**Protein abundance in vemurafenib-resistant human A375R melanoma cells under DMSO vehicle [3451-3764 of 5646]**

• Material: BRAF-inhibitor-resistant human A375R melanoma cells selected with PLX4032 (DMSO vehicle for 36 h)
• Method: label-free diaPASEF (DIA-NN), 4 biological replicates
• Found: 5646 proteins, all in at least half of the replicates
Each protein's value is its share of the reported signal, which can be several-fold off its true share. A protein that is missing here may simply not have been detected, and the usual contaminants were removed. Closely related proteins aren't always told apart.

rank	symbol	abundance (ppm)	found in
3451	ERI3	39	4/4
3452	KCTD12	39	4/4
3453	PHF14	39	4/4
3454	SLX9	39	4/4
3455	MTFR1L	39	4/4
3456	METTL16	39	4/4
3457	EZH2	39	4/4
3458	CORO7	39	4/4
3459	RMDN3	39	4/4
3460	NUDT19	39	4/4
3461	SH3GLB1	39	4/4
3462	HTATIP2	39	4/4
3463	POLA1	38	4/4
3464	CDS2	38	4/4
3465	MTIF2	38	4/4
3466	GLRX5	38	4/4
3467	COA4	38	4/4
3468	SLC9A6	38	4/4
3469	LLGL1	38	4/4
3470	RANBP10	38	4/4
3471	GPD1L	38	4/4
3472	FDX1	38	4/4
3473	MAP1B	38	4/4
3474	SETD3	38	4/4
3475	GULP1	38	4/4
3476	MBLAC2	38	4/4
3477	TMCO1	38	4/4
3478	OTULIN	38	4/4
3479	POLR3A	38	4/4
3480	MOSPD2	38	4/4
3481	AKR1C3	38	4/4
3482	MAPK14	38	4/4
3483	ERCC4	38	4/4
3484	L1CAM	38	4/4
3485	MPST	38	4/4
3486	MED1	38	4/4
3487	RRM2B	38	4/4
3488	TSPAN6	38	4/4
3489	ARFGEF1	38	4/4
3490	RPP40	38	4/4
3491	EXOG	38	4/4
3492	BBX	38	4/4
3493	PHF23	38	4/4
3494	NUDT3	38	4/4
3495	TMUB1	38	4/4
3496	PAGE1	38	4/4
3497	SCAP	38	4/4
3498	RBBP6	38	4/4
3499	ANKRD28	38	4/4
3500	CNPY3	38	4/4
3501	SCAF11	38	4/4
3502	PPM1B	38	4/4
3503	NAA16	38	4/4
3504	GINS3	38	4/4
3505	COX7C	38	4/4
3506	TIMELESS	38	4/4
3507	CKB	38	4/4
3508	CFDP1	38	4/4
3509	POLD4	38	4/4
3510	GATD1	38	4/4
3511	ASH2L	38	4/4
3512	PDCD2L	38	4/4
3513	GLE1	38	4/4
3514	CHEK1	38	4/4
3515	ZNF593	38	4/4
3516	DIP2B	38	4/4
3517	ATPAF2	38	4/4
3518	STK26	38	4/4
3519	VIRMA	38	4/4
3520	GOLPH3L	38	4/4
3521	ODR4	38	4/4
3522	CHD8	38	4/4
3523	SPATS2	38	4/4
3524	CNOT7	38	4/4
3525	MCAT	38	4/4
3526	MT-CO1	38	4/4
3527	TLK2	37	4/4
3528	MAGEB2	37	4/4
3529	ADAM10	37	4/4
3530	FAM20B	37	4/4
3531	CDC27	37	4/4
3532	TAF9	37	4/4
3533	SELENOF	37	4/4
3534	CWC15	37	4/4
3535	GTPBP1	37	4/4
3536	GSK3A	37	4/4
3537	SRCAP	37	4/4
3538	HEBP2	37	4/4
3539	TGS1	37	4/4
3540	SPRYD4	37	4/4
3541	MED15	37	4/4
3542	HAUS6	37	4/4
3543	PTK7	37	4/4
3544	ZFC3H1	37	4/4
3545	ISCA2	37	4/4
3546	ARIH1	37	4/4
3547	PLK1	37	4/4
3548	ACOX3	37	4/4
3549	COQ8B	37	4/4
3550	REXO4	37	4/4
3551	EARS2	37	4/4
3552	RANBP9	37	4/4
3553	PPOX	37	4/4
3554	CFAP36	37	4/4
3555	GINS1	37	4/4
3556	COIL	37	4/4
3557	SLC44A1	37	4/4
3558	SLC30A1	37	4/4
3559	TAB3	37	3/4
3560	COMMD2	37	4/4
3561	WDR4	37	4/4
3562	TOR1B	37	4/4
3563	LPCAT3	37	4/4
3564	PLBD2	37	4/4
3565	USP24	37	4/4
3566	CFL2	37	4/4
3567	RPRD1A	37	4/4
3568	DDX51	37	4/4
3569	PRR12	37	4/4
3570	LRSAM1	37	4/4
3571	GPT2	37	4/4
3572	NDUFAF1	37	4/4
3573	ANKLE2	37	4/4
3574	UTP11	37	4/4
3575	XPO6	37	4/4
3576	LETMD1	37	4/4
3577	NUDT2	37	4/4
3578	PEX3	37	4/4
3579	INTS7	37	4/4
3580	POLR3E	37	4/4
3581	CUSTOS	37	4/4
3582	AARSD1	37	4/4
3583	SPOUT1	37	4/4
3584	ACTR10	36	4/4
3585	HLA-DPB1	36	4/4
3586	USP4	36	4/4
3587	EML3	36	4/4
3588	RAB22A	36	4/4
3589	MED16	36	4/4
3590	PDE6D	36	4/4
3591	WDR48	36	4/4
3592	YAP1	36	4/4
3593	ARHGAP4	36	4/4
3594	ZNF687	36	4/4
3595	MARCHF5	36	4/4
3596	RABGEF1	36	4/4
3597	KCT2	36	4/4
3598	PKN1	36	4/4
3599	PREB	36	4/4
3600	RASSF8	36	4/4
3601	POLD2	36	4/4
3602	ATG101	36	4/4
3603	LIPA	36	4/4
3604	CYTH1	36	4/4
3605	ANAPC5	36	4/4
3606	ITCH	36	4/4
3607	KDM2A	36	4/4
3608	ATP6V1D	36	4/4
3609	A0A087WZ62	36	4/4
3610	BIRC6	36	4/4
3611	SMC6	36	4/4
3612	XIAP	36	4/4
3613	CTPS2	36	4/4
3614	HECTD3	36	4/4
3615	NECTIN2	36	4/4
3616	FKBP15	36	4/4
3617	MSH3	36	4/4
3618	WIZ	36	4/4
3619	RIMOC1	36	4/4
3620	PIK3R2	36	4/4
3621	BAG5	36	4/4
3622	YIPF4	36	4/4
3623	PEX16	36	4/4
3624	ITPK1	36	4/4
3625	CEP85L	36	3/4
3626	DDB2	36	4/4
3627	NCS1	36	4/4
3628	AFAP1	36	4/4
3629	TAMM41	36	4/4
3630	POLR3D	36	4/4
3631	CENPB	36	4/4
3632	ATP2C1	36	4/4
3633	CHUK	36	4/4
3634	TMSB10	36	4/4
3635	SMG9	36	4/4
3636	ARMC9	36	4/4
3637	DPYSL5	36	4/4
3638	LTN1	36	4/4
3639	MAPK9	36	4/4
3640	COG2	36	4/4
3641	ECE1	36	4/4
3642	KTI12	36	4/4
3643	GLT8D1	36	4/4
3644	NSMCE4A	36	4/4
3645	GFM2	35	4/4
3646	ARAF	35	4/4
3647	MVB12A	35	4/4
3648	CREBBP	35	4/4
3649	RNF123	35	4/4
3650	RETREG2	35	3/4
3651	NAA20	35	4/4
3652	SURF1	35	4/4
3653	MAP2K2	35	4/4
3654	VPS53	35	4/4
3655	COG6	35	4/4
3656	PPIP5K2	35	4/4
3657	CRACR2A	35	4/4
3658	PDCD2	35	4/4
3659	MT-ND5	35	4/4
3660	MSI2	35	4/4
3661	LDAH	35	4/4
3662	PPP6C	35	4/4
3663	ITGB8	35	4/4
3664	MRPS6	35	4/4
3665	NEDD4	35	4/4
3666	ERGIC3	35	4/4
3667	PPP2R1B	35	4/4
3668	FBXW9	35	4/4
3669	KNSTRN	35	4/4
3670	TP53RK	35	4/4
3671	TMEM201	35	4/4
3672	STAU2	35	4/4
3673	AK3	35	4/4
3674	TRHDE	35	4/4
3675	SLC12A4	35	4/4
3676	ANKHD1	35	4/4
3677	SCAMP1	35	4/4
3678	CSRP2	35	4/4
3679	PRIM1	35	4/4
3680	ANAPC4	35	4/4
3681	IST1	35	4/4
3682	CEP43	35	4/4
3683	ATR	35	4/4
3684	CLIP1	35	4/4
3685	NARS2	35	4/4
3686	AMDHD2	35	4/4
3687	CRTC1	35	4/4
3688	COMMD5	35	4/4
3689	ELL	35	4/4
3690	NUDT16L1	35	4/4
3691	UNC119B	35	4/4
3692	SHCBP1	35	4/4
3693	PUM2	35	4/4
3694	TCAF1	35	4/4
3695	YTHDF1	35	4/4
3696	ZNHIT6	34	4/4
3697	SMAD4	34	4/4
3698	MRPL30	34	4/4
3699	YTHDC1	34	4/4
3700	P3H3	34	4/4
3701	CPT1A	34	4/4
3702	POLE	34	4/4
3703	POGLUT1	34	4/4
3704	ORC2	34	4/4
3705	KIN	34	4/4
3706	FADS3	34	4/4
3707	C5orf22	34	4/4
3708	ZFP91	34	4/4
3709	BCKDK	34	4/4
3710	TPD52L1	34	4/4
3711	MTX2	34	4/4
3712	TUT1	34	4/4
3713	KIF23	34	4/4
3714	SLAIN2	34	4/4
3715	DDX59	34	4/4
3716	SP110	34	4/4
3717	EXOC7	34	4/4
3718	STAG2	34	4/4
3719	INTS1	34	4/4
3720	NOA1	34	4/4
3721	GPATCH11	34	4/4
3722	MRPS2	34	4/4
3723	ARMC10	34	4/4
3724	OSBPL8	34	4/4
3725	CLASP2	34	4/4
3726	IFI35	34	4/4
3727	NDRG2	34	2/4
3728	MLST8	34	4/4
3729	RNF181	34	4/4
3730	FSD1	34	4/4
3731	INTS5	34	4/4
3732	MRPL51	34	4/4
3733	SLMAP	34	4/4
3734	MED27	34	4/4
3735	PUS3	34	4/4
3736	CERT1	34	4/4
3737	GTF2E1	34	4/4
3738	GTF2E2	34	4/4
3739	STX16	34	4/4
3740	COG7	34	4/4
3741	LSM14A	34	4/4
3742	SUGP2	34	4/4
3743	EYA3	34	4/4
3744	EDEM3	34	4/4
3745	SMYD5	34	4/4
3746	BCL2L13	34	4/4
3747	ZC3H13	34	4/4
3748	COMMD6	34	4/4
3749	CDK12	34	4/4
3750	SAMD9	34	4/4
3751	SRFBP1	34	4/4
3752	PHKG2	34	4/4
3753	B4GAT1	34	4/4
3754	DPH5	34	4/4
3755	PTS	34	4/4
3756	XPC	34	4/4
3757	ADAM17	34	4/4
3758	RSBN1L	34	4/4
3759	RNF14	34	4/4
3760	TCF7L2	34	4/4
3761	KLC4	34	4/4
3762	POLA2	34	4/4
3763	CEP97	34	4/4
3764	SHPK	34	4/4